Library-matched small molecules in a gut segment of the common crow butterfly, Euploea core

A gut segment was dissected from common crow butterflies (Euploea core) and profiled by untargeted liquid chromatography–tandem mass spectrometry. Compounds were named by matching their fragment spectra to reference libraries. Euploea caterpillars feed on plants of the dogbane family, many of which contain cardiac glycosides, so plant-derived compounds may reach the gut.

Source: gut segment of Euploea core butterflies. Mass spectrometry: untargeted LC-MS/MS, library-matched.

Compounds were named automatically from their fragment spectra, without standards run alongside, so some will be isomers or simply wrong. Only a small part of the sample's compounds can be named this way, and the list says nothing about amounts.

AMP; Asp-Phe; Glycerophosphocholine; N6-Threonylcarbamoyladenosine; S-Adenosylhomocysteine; Tyrosyl-proline; UDP; Valylphenylalanine.

The matched compounds are mostly core cellular metabolites: the nucleotides AMP and UDP, the methylation by-product S-adenosylhomocysteine, the membrane lipid breakdown product glycerophosphocholine, and the modified nucleoside N6-threonylcarbamoyladenosine, which occurs in transfer RNA. Several short dipeptides were also matched, consistent with protein digestion in the gut. Library matching detects only a small subset of the molecules present.